## Rattus norvegicus Rps15a-ps9, Small ribosomal subunit protein uS8

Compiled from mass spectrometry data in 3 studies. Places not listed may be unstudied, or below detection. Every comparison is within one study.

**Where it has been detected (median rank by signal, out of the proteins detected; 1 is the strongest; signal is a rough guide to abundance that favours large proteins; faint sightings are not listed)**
- INS-1E cells; #93 of 10000 (1 study)
- cerebral cortex; #750 of 3900 (1 study)

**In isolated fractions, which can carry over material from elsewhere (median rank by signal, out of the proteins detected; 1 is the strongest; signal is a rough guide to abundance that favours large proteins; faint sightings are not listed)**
- INS-1E cells, membranes; #74 of 9300 (1 study)
- INS-1E cells, nucleus; #83 of 9300 (1 study)
- liver, microsomes; #110 of 5400 (1 study)
- INS-1E cells, cytoplasm; #190 of 6800 (1 study)

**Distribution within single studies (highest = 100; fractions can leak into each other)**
- fractions of INS-1E cells: nucleus 100, membranes 57, whole 44, cytoplasm 42

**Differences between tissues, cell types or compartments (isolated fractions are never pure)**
- Rattus norvegicus INS-1E cells; cytoplasm vs total lysate: 1.6x lower (n=3)
- Rattus norvegicus INS-1E cells; nucleus vs total lysate: 2.1x higher (n=3)